== Macaca fascicularis FABP3 – Fatty acid binding protein 3 ==

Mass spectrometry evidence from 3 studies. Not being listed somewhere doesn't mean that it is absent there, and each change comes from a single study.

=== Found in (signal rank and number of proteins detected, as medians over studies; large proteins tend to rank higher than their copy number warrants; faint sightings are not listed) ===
* spinal cord: no. 450 of 5200 (1 study)
* cerebral cortex: no. 520 of 5300 (1 study)
* sperm: no. 700 of 1500 (1 study)

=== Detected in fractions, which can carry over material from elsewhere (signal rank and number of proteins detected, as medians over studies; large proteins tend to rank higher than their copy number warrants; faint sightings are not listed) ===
* cerebral cortex, synaptosomes: no. 260 of 7900 (1 study)